## Metabolite changes in human BIN-67 ovarian cancer cells after 24 h without glucose

BIN-67 cells come from small cell carcinoma of the ovary, hypercalcemic type, and lack the SWI/SNF ATPases SMARCA4 and SMARCA2. That loss lowers the glucose transporter GLUT1 and shifts the cells toward glutamine as fuel. The cells were moved to glucose-free RPMI with dialyzed serum for 24 hours and compared with cells in complete medium by GC-MS.

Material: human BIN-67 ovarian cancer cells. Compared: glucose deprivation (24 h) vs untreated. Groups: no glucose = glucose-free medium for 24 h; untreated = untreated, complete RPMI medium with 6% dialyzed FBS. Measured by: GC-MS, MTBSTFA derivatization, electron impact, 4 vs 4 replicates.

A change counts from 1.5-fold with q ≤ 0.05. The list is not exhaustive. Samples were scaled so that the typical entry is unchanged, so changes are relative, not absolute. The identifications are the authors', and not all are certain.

Of 73 compounds compared, 11 were higher and 12 lower in “no glucose” than in “untreated”.

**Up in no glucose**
metabolite	factor
Valine	3.5×
Aspartic acid	3.3×
Lysine	2.6×
Phenylalanine	2.4×
GABA	2.2×
Tyrosine	2.1×
Leucine	2×
Succinic acid	2×
Isoleucine	2×
Methionine	2×
Tryptophan	2×

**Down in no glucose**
metabolite	factor
Glucose	67×
Dihydroxyacetone phosphate	61×
Lactic acid	17×
Citric acid	10×
Isocitric acid	9.9×
Phosphoenolpyruvic acid	5.8×
Glutamine	4.6×
cis-Aconitic acid	4.2×
2-Oxoglutaric acid	4.1×
Pyruvic acid	2.5×
Alanine	2×

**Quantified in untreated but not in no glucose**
metabolite	replicates detected
Glyceraldehyde	4/4

Glucose, dihydroxyacetone phosphate and lactate fall most, as expected when glycolysis loses its substrate. Citrate, isocitrate and 2-oxoglutarate also decline. The rise in essential amino acids such as valine, phenylalanine and leucine is a general starvation response that glutamine withdrawal produces even more strongly, so it is not specific to glucose.